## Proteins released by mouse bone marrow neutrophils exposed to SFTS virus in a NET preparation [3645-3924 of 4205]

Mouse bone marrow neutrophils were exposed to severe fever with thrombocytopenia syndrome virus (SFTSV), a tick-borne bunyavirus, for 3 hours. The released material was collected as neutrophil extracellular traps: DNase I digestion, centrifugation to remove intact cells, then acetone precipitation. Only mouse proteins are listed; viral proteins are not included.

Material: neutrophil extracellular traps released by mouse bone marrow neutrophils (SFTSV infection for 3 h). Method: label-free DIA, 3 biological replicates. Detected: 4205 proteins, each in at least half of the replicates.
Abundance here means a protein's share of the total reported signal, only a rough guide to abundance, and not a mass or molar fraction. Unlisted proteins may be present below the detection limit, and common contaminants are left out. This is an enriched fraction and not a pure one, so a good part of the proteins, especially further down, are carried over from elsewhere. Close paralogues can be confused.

Rank	Gene name	Name	Amount (ppm)	Found in	Known location
3645	Osbpl7	Oxysterol-binding protein	9.2	3/3	
3646	Brix1	Ribosome biogenesis protein BRX1 homolog	9.2	3/3	nucleus and nucleolus
3647	Rsl1d1	Ribosomal L1 domain-containing protein 1	9.2	3/3	nucleus and nucleolus
3648	Ech1	Delta(3,5)-Delta(2,4)-dienoyl-CoA isomerase, mitochondrial	9.2	3/3	mitochondrion and peroxisome
3649	Hgh1	Protein HGH1 homolog	9.2	2/3	
3650	Kmt2a	Histone-lysine N-methyltransferase 2A	9.1	2/3	nucleus
3651	Dpep1	Dipeptidase 1	9.1	3/3	apical cell membrane and cell projection
3652	Mylk	Myosin light chain kinase, smooth muscle	9.1	3/3	cytoplasm and cell projection
3653	Nadsyn1	Glutamine-dependent NAD(+) synthetase	9.1	3/3	
3654	Eno2	Gamma-enolase	9.1	3/3	cytoplasm and cell membrane
3655	Ptprs	Receptor-type tyrosine-protein phosphatase S	9.1	3/3	cell membrane and cell projection
3656	Mgat5	Alpha-1,6-mannosylglycoprotein 6-beta-N-acetylglucosaminyltransferase A	9	3/3	Golgi and perikaryon
3657	Taf9	Transcription initiation factor TFIID subunit 9	9	3/3	nucleus
3658	Mbp	Myelin basic protein	9	2/3	myelin membrane and cytoplasm
3659	Sos2	Son of sevenless homolog 2	9	3/3	
3660	Zfr	Zinc finger RNA-binding protein	9	2/3	nucleus and cytoplasm
3661	Clip2	CAP-Gly domain-containing linker protein 2	8.9	3/3	cytoplasm and cytoskeleton
3662	Pank2	Pantothenate kinase 2, mitochondrial	8.9	3/3	cytoplasm and cytosol
3663	Map3k15	Mitogen-activated protein kinase kinase kinase 15	8.9	3/3	
3664	Taf7	Transcription initiation factor TFIID subunit 7	8.9	3/3	nucleus
3665	Kat7	Histone acetyltransferase KAT7	8.9	3/3	nucleus and chromosome
3666	Pus1	Pseudouridylate synthase 1 homolog	8.9	3/3	nucleus and cytoplasm
3667	Sik3	Serine/threonine-protein kinase SIK3	8.8	2/3	cytoplasm
3668	Cit	Citron Rho-interacting kinase	8.8	3/3	cytoplasm
3669	Nav2	Neuron navigator 2	8.8	3/3	
3670	Cd84	SLAM family member 5	8.8	2/3	cell membrane
3671	Hbs1l	HBS1-like protein	8.8	3/3	cytoplasm
3672	Morf4l1	Mortality factor 4-like protein 1	8.8	3/3	nucleus
3673	Pbrm1	Protein polybromo-1	8.8	3/3	nucleus
3674	Sap130	Histone deacetylase complex subunit SAP130	8.8	2/3	nucleus
3675	Parp4	Protein mono-ADP-ribosyltransferase PARP4	8.7	3/3	cytoplasm and nucleus
3676	Pikfyve	1-phosphatidylinositol 3-phosphate 5-kinase	8.7	3/3	endosome membrane and early endosome membrane
3677	Tmed8	Protein TMED8	8.7	3/3	
3678	Rabepk	Rab9 effector protein with kelch motifs	8.7	3/3	cytoplasm and endosome membrane
3679	Erbin	Erbin	8.7	3/3	cell junction and hemidesmosome
3680	Slco4c1	Solute carrier organic anion transporter family member 4C1	8.7	2/3	basolateral cell membrane
3681	Gldc	Glycine dehydrogenase (decarboxylating), mitochondrial	8.7	3/3	mitochondrion
3682	Tubgcp3	Gamma-tubulin complex component 3	8.7	3/3	cytoplasm and cytoskeleton
3683	Exosc10	Exosome complex component 10	8.7	3/3	cytoplasm and nucleus
3684	Ces1c	Carboxylesterase 1C	8.7	3/3	endoplasmic reticulum
3685	Txlna	Alpha-taxilin	8.6	3/3	
3686	Uqcrc2	Cytochrome b-c1 complex subunit 2, mitochondrial	8.6	3/3	mitochondrion
3687	Nat9	Alpha/beta-tubulin-N-acetyltransferase 9	8.6	3/3	
3688	Klhl9	Kelch-like protein 9	8.6	2/3	
3689	Ppfia1	Ppfia1 protein	8.6	3/3	
3690	Stat4	Signal transducer and activator of transcription 4	8.6	3/3	cytoplasm and nucleus
3691	Ramac	RNA guanine-N7 methyltransferase activating subunit	8.6	2/3	nucleus
3692	Kif21b	Kinesin-like protein KIF21B	8.6	3/3	cytoplasm and cytoskeleton
3693	Taf6	Transcription initiation factor TFIID subunit 6	8.6	3/3	nucleus
3694	Leo1	RNA polymerase-associated protein LEO1	8.5	3/3	nucleus
3695	Med4	Mediator of RNA polymerase II transcription subunit 4	8.5	3/3	nucleus
3696	Btaf1	B-TFIID TATA-box binding protein associated factor 1	8.5	3/3	
3697	Anapc1	Anaphase-promoting complex subunit 1	8.5	3/3	
3698	Rpap3	RNA polymerase II-associated protein 3	8.5	3/3	
3699	Prmt9	Protein arginine N-methyltransferase 9	8.5	3/3	cytoplasm
3700	Trim33	E3 ubiquitin-protein ligase TRIM33	8.5	3/3	nucleus
3701	Suz12	Polycomb protein Suz12	8.5	3/3	nucleus and chromosome
3702	Usp10	Ubiquitin carboxyl-terminal hydrolase 10	8.5	3/3	cytoplasm and nucleus
3703	Tbl1x	F-box-like/WD repeat-containing protein TBL1X	8.4	3/3	nucleus
3704	Plxnc1	Plexin-C1	8.4	2/3	membrane
3705	Slc16a1	Monocarboxylate transporter 1	8.4	3/3	cell membrane and basolateral cell membrane
3706	Arid4a	AT-rich interactive domain-containing protein 4A	8.4	3/3	nucleus
3707	Zfyve19	Abscission/NoCut checkpoint regulator	8.4	3/3	cytoplasm and cytoskeleton
3708	Rbm42	RNA-binding protein 42	8.4	2/3	nucleus and cytoplasm
3709	Rnf123	E3 ubiquitin-protein ligase RNF123	8.4	3/3	cytoplasm
3710	Rnf113a1	Ring finger protein 113A2	8.4	2/3	
3711	Bach1	Transcription regulator protein BACH1	8.3	3/3	nucleus
3712	Rcor1	REST corepressor 1	8.3	3/3	nucleus
3713	Ddhd2	Triacylglycerol hydrolase DDHD2	8.3	3/3	cytoplasm and cytosol
3714	Tax1bp1	Tax1-binding protein 1 homolog	8.3	2/3	cytoplasm and mitochondrion
3715	Rnaset2a/Rnaset2b	Ribonuclease T2-A	8.3	3/3	secreted and lysosome
3716	Dennd1c	DENN domain-containing protein 1C	8.3	3/3	cytoplasm and cytosol
3717	Ndel1	Nuclear distribution protein nudE-like 1	8.3	3/3	cytoplasm and cytoskeleton
3718	Lamtor1	Ragulator complex protein LAMTOR1	8.2	3/3	lysosome and late endosome membrane
3719	Fibp	Acidic fibroblast growth factor intracellular-binding protein	8.2	2/3	nucleus and endomembrane system
3720	Runx2	Runt-related transcription factor 2	8.2	2/3	nucleus and cytoplasm
3721	Rnf31	E3 ubiquitin-protein ligase RNF31	8.2	3/3	cytoplasm
3722	Agap3	Arf-GAP with GTPase, ANK repeat and PH domain-containing protein 3	8.2	3/3	cytoplasm
3723	Sytl1	Synaptotagmin-like protein 1	8.2	3/3	endomembrane system and cell membrane
3724	Grpel1	GrpE protein homolog 1, mitochondrial	8.2	2/3	mitochondrion
3725	Rnf126	E3 ubiquitin-protein ligase RNF126	8.2	3/3	cytoplasm and nucleus
3726	Rasal3	RAS protein activator like-3	8.2	3/3	cytoplasm and cell cortex
3727	Dnaaf5	Dynein axonemal assembly factor 5	8.2	2/3	cytoplasm and cytoplasmic granule
3728	Ncapd3	Condensin-2 complex subunit D3	8.2	3/3	nucleus
3729	Megf10	Multiple epidermal growth factor-like domains protein 10	8.2	3/3	cell membrane and cell projection
3730	Usf1	Upstream stimulatory factor 1	8.2	2/3	nucleus
3731	Stat2	Signal transducer and activator of transcription 2	8.1	3/3	cytoplasm and nucleus
3732	Nccrp1	F-box only protein 50	8.1	3/3	cytoplasm
3733	Kpna2	Importin subunit alpha-1	8.1	3/3	cytoplasm and nucleus
3734	Pum3	Pumilio homolog 3	8.1	3/3	nucleus and nucleolus
3735	Commd7	COMM domain-containing protein 7	8.1	3/3	cytoplasmic vesicle
3736	Nop9	Nucleolar protein 9	8.1	3/3	
3737	Evl	Ena/VASP-like protein	8	3/3	cytoplasm and cytoskeleton
3738	Morf4l2	Mortality factor 4-like protein 2	8	3/3	nucleus
3739	Dock1	Dedicator of cytokinesis protein 1	8	3/3	cytoplasm and membrane
3740	Sp110	Sp110 nuclear body protein	8	3/3	nucleus
3741	Matn4	Matrilin-4	8	3/3	secreted
3742	Glb1l	Beta-galactosidase-1-like protein	8	3/3	secreted
3743	Rdh12	Retinol dehydrogenase 12	7.9	3/3	
3744	Rngtt	mRNA-capping enzyme	7.9	3/3	nucleus
3745	Rfx1	MHC class II regulatory factor RFX1	7.9	3/3	nucleus
3746	Padi2	Protein-arginine deiminase type-2	7.9	2/3	cytoplasm
3747	Suox	Sulfite oxidase, mitochondrial	7.9	3/3	mitochondrion
3748	Helz2	3'-5' exoribonuclease HELZ2	7.8	3/3	cytoplasm
3749	Naa38	N-alpha-acetyltransferase 38, NatC auxiliary subunit	7.8	2/3	cytoplasm and nucleus
3750	Prim2	DNA primase large subunit	7.8	3/3	
3751	Dhx58	ATP-dependent RNA helicase DHX58	7.8	3/3	cytoplasm
3752	Tsen34	tRNA-splicing endonuclease subunit Sen34	7.8	3/3	nucleus and nucleolus
3753	Cetn2	Centrin-2	7.8	3/3	cytoplasm and cytoskeleton
3754	Ltn1	E3 ubiquitin-protein ligase listerin	7.8	3/3	cytoplasm and cytosol
3755	Ptprcap	Protein tyrosine phosphatase receptor type C-associated protein	7.8	3/3	membrane
3756	Bicd2	Protein bicaudal D homolog 2	7.7	2/3	Golgi and cytoplasm
3757	Wdr7	WD repeat-containing protein 7	7.7	3/3	
3758	Nsdhl	Sterol-4-alpha-carboxylate 3-dehydrogenase, decarboxylating	7.7	3/3	endoplasmic reticulum and lipid droplet
3759	Ptrhd1	Putative peptidyl-tRNA hydrolase PTRHD1	7.7	2/3	
3760	Sema3f	Semaphorin-3F	7.7	3/3	secreted
3761	Rabgap1	Rab GTPase-activating protein 1	7.7	2/3	cytoplasm and cytosol
3762	Eef1a2	Elongation factor 1-alpha 2	7.7	3/3	endoplasmic reticulum
3763	Zmat2	Zinc finger matrin-type protein 2	7.7	3/3	nucleus
3764	Rrm2	Ribonucleoside-diphosphate reductase subunit M2	7.7	3/3	cytoplasm and nucleus
3765	Mecp2	Methyl-CpG-binding protein 2	7.7	2/3	nucleus
3766	Strn4	Striatin-4	7.6	3/3	cytoplasm and membrane
3767	Nmes1	Normal mucosa of esophagus-specific gene 1 protein	7.6	3/3	nucleus
3768	Trim16	Tripartite motif-containing protein 16	7.6	3/3	cytoplasm
3769	Ankrd28	Serine/threonine-protein phosphatase 6 regulatory ankyrin repeat subunit A	7.6	3/3	nucleus and nucleoplasm
3770	Ugt1a7	UDP-glucuronosyltransferase 1A7	7.6	2/3	endoplasmic reticulum
3771	Tlk2/Tlk1	Serine/threonine-protein kinase tousled-like 2	7.6	3/3	nucleus and nucleoplasm
3772	Ints10	Integrator complex subunit 10	7.6	3/3	nucleus
3773	Cybc1	Cytochrome b-245 chaperone 1	7.5	3/3	endoplasmic reticulum
3774	Sucla2	Succinate--CoA ligase [ADP-forming] subunit beta, mitochondrial	7.5	2/3	mitochondrion
3775	Stxbp1	Syntaxin-binding protein 1	7.4	3/3	cytoplasm and cytosol
3776	Camk2d	Calcium/calmodulin-dependent protein kinase type II subunit delta	7.4	2/3	cell membrane and sarcolemma
3777	Rinl	Ras and Rab interactor-like protein	7.3	3/3	cell projection and ruffle
3778	Setd1a	Histone-lysine N-methyltransferase SETD1A	7.3	3/3	nucleus and chromosome
3779	Tmco1	Calcium load-activated calcium channel	7.3	2/3	endoplasmic reticulum and Golgi
3780	Virma	Protein virilizer homolog	7.3	3/3	nucleus and nucleoplasm
3781	Snx15	Sorting nexin-15	7.3	3/3	cytoplasm and membrane
3782	Serinc3	Serine incorporator 3	7.2	2/3	cell membrane and Golgi
3783	Scrn3	Secernin-3	7.2	3/3	
3784	Mios	GATOR2 complex protein MIOS	7.2	3/3	lysosome
3785	Tns3	Tensin-3	7.1	2/3	cell junction and focal adhesion
3786	Eif4e2	Eukaryotic translation initiation factor 4E type 2	7.1	3/3	cytoplasm and p-body
3787	Cnot11	CCR4-NOT transcription complex subunit 11	7.1	3/3	cytoplasm and nucleus
3788	Scaf11	SR-related CTD-associated factor 11	7.1	3/3	
3789	Nvl	Nuclear valosin-containing protein-like	7.1	2/3	nucleus and nucleolus
3790	Nell2	Protein kinase C-binding protein NELL2	7.1	3/3	secreted
3791	Sgsh	Heparan N-sulfatase	7.1	3/3	
3792	Naa40	N-alpha-acetyltransferase 40	7.1	3/3	cytoplasm and nucleus
3793	Vipas39	Spermatogenesis-defective protein 39 homolog	7	3/3	cytoplasm and cytoplasmic vesicle
3794	Bysl	Bystin	7	3/3	cytoplasm and nucleus
3795	Ncapg2	Condensin-2 complex subunit G2	7	3/3	nucleus
3796	Nkiras2	NF-kappa-B inhibitor-interacting Ras-like protein 2	7	3/3	cytoplasm
3797	Dus3l	tRNA-dihydrouridine(47) synthase [NAD(P)(+)]-like	7	3/3	
3798	Ubash3b	Ubiquitin-associated and SH3 domain-containing protein B	7	3/3	cytoplasm and nucleus
3799	Med14	Mediator of RNA polymerase II transcription subunit 14	7	3/3	nucleus
3800	Akr1c13	Aldo-keto reductase family 1 member C13	6.9	2/3	
3801	Rad50	DNA repair protein RAD50	6.9	3/3	nucleus and chromosome
3802	Epg5	Ectopic P granules protein 5 homolog	6.9	2/3	cytoplasm and perinuclear region
3803	Ptp4a2	Protein tyrosine phosphatase type IVA 2	6.9	3/3	cell membrane and early endosome
3804	Glmn	Glomulin	6.9	3/3	
3805	Mre11	Double-strand break repair protein MRE11	6.9	3/3	nucleus and chromosome
3806	Alkbh5	RNA demethylase ALKBH5	6.9	3/3	nucleus
3807	Prim1	DNA primase small subunit	6.8	2/3	
3808	Ppt2	Lysosomal thioesterase PPT2	6.8	2/3	lysosome
3809	Dhx30	ATP-dependent RNA helicase DHX30	6.8	3/3	cytoplasm and mitochondrion
3810	Ifih1	Interferon-induced helicase C domain-containing protein 1	6.8	3/3	cytoplasm and nucleus
3811	Chd2	Chromodomain-helicase-DNA-binding protein 2	6.8	2/3	nucleus
3812	Tox4	TOX high mobility group box family member 4	6.8	3/3	nucleus and chromosome
3813	Ercc4	DNA repair endonuclease XPF	6.7	3/3	nucleus and chromosome
3814	Nrbf2	Nuclear receptor-binding factor 2	6.7	2/3	nucleus and cytoplasm
3815	Cog3	Conserved oligomeric Golgi complex subunit 3	6.7	3/3	Golgi
3816	Znf330	Zinc finger protein 330	6.7	3/3	nucleus and nucleolus
3817	Akt1s1	Proline-rich AKT1 substrate 1	6.7	3/3	cytoplasm and cytosol
3818	Hm13	Signal peptide peptidase	6.7	3/3	endoplasmic reticulum and membrane
3819	Pcf11	Pre-mRNA cleavage complex 2 protein Pcf11	6.7	3/3	nucleus
3820	Anapc7	Anaphase-promoting complex subunit 7	6.7	3/3	cytoplasm and cytoskeleton
3821	Wdr11	WD repeat-containing protein 11	6.6	2/3	cytoplasm and cytoskeleton
3822	Igha	Immunoglobulin heavy constant alpha	6.6	2/3	
3823	Arsa	Arylsulfatase A	6.6	3/3	endoplasmic reticulum and lysosome
3824	Cdk16	Cyclin-dependent kinase 16	6.6	2/3	cytoplasm and cytoplasmic vesicle
3825	Dmxl2	DmX-like protein 2	6.6	3/3	cytoplasmic vesicle and secretory vesicle
3826	Atf7ip	Activating transcription factor 7-interacting protein 1	6.6	2/3	nucleus
3827	Zc3h12a	Endoribonuclease ZC3H12A	6.6	3/3	nucleus and cytoplasm
3828	Ss18	Protein SSXT	6.6	2/3	nucleus
3829	Armc6	Armadillo repeat-containing protein 6	6.6	3/3	
3830	Csf1r	Macrophage colony-stimulating factor 1 receptor	6.5	2/3	cell membrane
3831	Ttc32	Tetratricopeptide repeat protein 32	6.5	3/3	
3832	Aktip	AKT-interacting protein	6.5	3/3	cytoplasm and cell membrane
3833	Gpalpp1	GPALPP motifs-containing protein 1	6.5	3/3	
3834	Fam98a	Protein FAM98A	6.5	3/3	
3835	Vps50	Syndetin	6.4	3/3	recycling endosome and membrane
3836	Aida	Axin interactor, dorsalization-associated protein	6.4	3/3	
3837	Pus7	Pseudouridylate synthase 7 homolog	6.4	3/3	nucleus
3838	Wdr73	Integrator complex assembly factor WDR73	6.4	3/3	cytoplasm and cytoskeleton
3839	Phf3	PHD finger protein 3	6.4	3/3	
3840	Plekhm1	Pleckstrin homology domain-containing family M member 1	6.4	3/3	autolysosome membrane and endosome membrane
3841	Tomm70	Mitochondrial import receptor subunit TOM70	6.4	3/3	mitochondrion
3842	Khk	Ketohexokinase	6.4	2/3	
3843	Pex5	Peroxisomal targeting signal 1 receptor	6.4	2/3	cytoplasm and cytosol
3844	Prpf39	Pre-mRNA-processing factor 39	6.4	2/3	nucleus
3845	Paxip1	PAX-interacting protein 1	6.4	2/3	nucleus and chromosome
3846	Ube2g2	Ubiquitin-conjugating enzyme E2 G2	6.3	3/3	endoplasmic reticulum and lipid droplet
3847	Kif4	Chromosome-associated kinesin KIF4	6.3	3/3	nucleus and chromosome
3848	Thada	tRNA (32-2'-O)-methyltransferase regulator THADA	6.3	3/3	
3849	Wdfy1	WD repeat and FYVE domain-containing protein 1	6.3	3/3	early endosome
3850	Sar1a	Small COPII coat GTPase SAR1A	6.3	3/3	endoplasmic reticulum and Golgi
3851	Igsf6	Immunoglobulin superfamily member 6	6.3	3/3	membrane
3852	Cpd	Carboxypeptidase D	6.3	3/3	cell membrane
3853	Llgl1	Lethal(2) giant larvae protein homolog 1	6.2	3/3	early endosome membrane and Golgi
3854	Slfn2	Schlafen family member 2	6.2	3/3	cytoplasm
3855	Pes1	Pescadillo homolog	6.2	3/3	nucleus and nucleolus
3856	Fgd4	FYVE, RhoGEF and PH domain-containing protein 4	6.2	3/3	cytoplasm and cytoskeleton
3857	Heatr6	HEAT repeat-containing protein 6	6.2	3/3	
3858	Polr1d	Polymerase (RNA) I polypeptide D	6.2	3/3	
3859	Zer1	Protein zer-1 homolog	6.1	3/3	
3860	Kdm2a	Lysine-specific demethylase 2A	6.1	3/3	nucleus and nucleoplasm
3861	Nceh1	Neutral cholesterol ester hydrolase 1	6.1	3/3	cell membrane and microsome
3862	Dapp1	Dual adapter for phosphotyrosine and 3-phosphotyrosine and 3-phosphoinositide	6.1	2/3	cytoplasm and membrane
3863	Tsr1	Pre-rRNA-processing protein TSR1 homolog	6.1	3/3	nucleus and nucleolus
3864	Sp1	Transcription factor Sp1	6.1	3/3	nucleus and cytoplasm
3865	Tigar	Fructose-2,6-bisphosphatase TIGAR	6.1	3/3	cytoplasm and nucleus
3866	Tdrd7	Tudor domain-containing protein 7	6.1	3/3	cytoplasm
3867	Ensa	Alpha-endosulfine	6.1	2/3	cytoplasm
3868	Tarbp2	RISC-loading complex subunit TARBP2	6.1	2/3	cytoplasm and perinuclear region
3869	Septin1	Septin-1	6	3/3	cytoplasm and cytoskeleton
3870	Gxylt1	Glucoside xylosyltransferase 1	6	3/3	membrane
3871	Qrich1	Transcriptional regulator QRICH1	6	3/3	nucleus and cytoplasm
3872	Akap17a	A-kinase anchoring protein 17A	6	3/3	
3873	Med16	Mediator of RNA polymerase II transcription subunit 16	6	3/3	nucleus
3874	Ints6	Integrator complex subunit 6	6	3/3	nucleus and chromosome
3875	Tor1aip2	Torsin-1A-interacting protein 2, isoform IFRG15	6	3/3	
3876	Nhp2	H/ACA ribonucleoprotein complex subunit 2	5.9	3/3	nucleus and nucleolus
3877	Clk3	Dual specificity protein kinase CLK3	5.9	3/3	nucleus and cytoplasm
3878	Atg2a	Autophagy-related protein 2 homolog A	5.9	3/3	preautophagosomal structure membrane and lipid droplet
3879	Kif2c	Kinesin-like protein KIF2C	5.9	3/3	cytoplasm and cytoskeleton
3880	Cpeb4	Cytoplasmic polyadenylation element-binding protein 4	5.9	2/3	cytoplasm and cell projection
3881	Mepce	7SK snRNA methylphosphate capping enzyme	5.8	2/3	nucleus
3882	Rbl2	Retinoblastoma-like protein 2	5.8	3/3	nucleus
3883	Kif1b	Kinesin-like protein KIF1B	5.8	2/3	cytoplasm and cytoskeleton
3884	Pus10	tRNA pseudouridine synthase Pus10	5.8	2/3	nucleus and cytoplasm
3885	Taf1	Transcription initiation factor TFIID subunit 1	5.8	3/3	nucleus
3886	Arid2	AT-rich interactive domain-containing protein 2	5.8	2/3	nucleus
3887	Rpp25l	Ribonuclease P protein subunit p25-like protein	5.8	3/3	nucleus
3888	Sbf1	Myotubularin-related protein 5	5.8	3/3	cytoplasm and perinuclear region
3889	Wdfy3	WD repeat and FYVE domain-containing protein 3	5.8	3/3	nucleus and cytoplasm
3890	Sptb	Spectrin beta chain, erythrocytic	5.8	3/3	cytoplasm and cytoskeleton
3891	Rbm43	RNA-binding protein 43	5.8	3/3	
3892	Tmem165	Putative divalent cation/proton antiporter TMEM165	5.8	2/3	Golgi
3893	Lrch1	Leucine-rich repeat and calponin homology domain-containing protein 1	5.7	3/3	cytoplasm
3894	Lpp	Lipoma-preferred partner homolog	5.7	3/3	nucleus and cytoplasm
3895	Gna15	Guanine nucleotide-binding protein subunit alpha-15	5.7	3/3	
3896	Bin1	Myc box-dependent-interacting protein 1	5.7	2/3	nucleus and cytoplasm
3897	Hadha	Trifunctional enzyme subunit alpha, mitochondrial	5.7	3/3	mitochondrion
3898	Acp3	Prostatic acid phosphatase	5.7	3/3	secreted and cell membrane
3899	Sh2b1	SH2B adapter protein 1	5.7	3/3	cytoplasm and membrane
3900	Bop1	Ribosome biogenesis protein BOP1	5.6	3/3	nucleus and nucleolus
3901	Ccdc88a	Girdin	5.6	3/3	cell membrane and cytoplasm
3902	Golga2	Golgin subfamily A member 2	5.6	3/3	Golgi and endoplasmic reticulum
3903	Epha7	Ephrin type-A receptor 7	5.6	3/3	cell membrane
3904	Tbc1d10a	TBC1 domain family member 10A	5.6	3/3	cell projection and microvillus
3905	Rbm33	RNA-binding protein 33	5.6	2/3	nucleus and cytoplasm
3906	Plau	Urokinase-type plasminogen activator	5.6	3/3	secreted
3907	Pum2	Pumilio homolog 2	5.5	2/3	cytoplasm and cytoplasmic granule
3908	Adnp	Activity-dependent neuroprotector homeobox protein	5.5	3/3	nucleus and chromosome
3909	Septin10	Septin-10	5.5	3/3	cytoplasm and cytoskeleton
3910	Smg1	Serine/threonine-protein kinase SMG1	5.5	2/3	nucleus and cytoplasm
3911	Cd38	ADP-ribosyl cyclase/cyclic ADP-ribose hydrolase 1	5.5	3/3	membrane
3912	Rgl2	Ral guanine nucleotide dissociation stimulator-like 2	5.5	3/3	
3913	Atrx	Transcriptional regulator ATRX	5.5	3/3	nucleus and chromosome
3914	Gbp3	Guanylate-binding protein 3	5.5	2/3	cytoplasm and perinuclear region
3915	Cyld	Ubiquitin carboxyl-terminal hydrolase CYLD	5.5	2/3	cytoplasm and perinuclear region
3916	DSCC1	Sister chromatid cohesion protein DCC1	5.5	3/3	nucleus
3917	Tmem167a	Protein kish-A	5.5	3/3	Golgi
3918	Eif4enif1	Eukaryotic translation initiation factor 4E transporter	5.4	3/3	cytoplasm and nucleus
3919	Gtf2e2	General transcription factor IIE subunit 2	5.4	3/3	nucleus
3920	Ank2	Ankyrin-2	5.4	3/3	cytoplasm and cytoskeleton
3921	Ell	RNA polymerase II elongation factor ELL	5.4	2/3	nucleus and cajal body
3922	Rab28	Ras-related protein Rab-28	5.4	3/3	cell membrane and cytoplasm
3923	Atg16l2	Protein Atg16l2	5.4	2/3	cytoplasm and cytosol
3924	Znf687	Zinc finger protein 687	5.4	2/3	cytoplasm and nucleus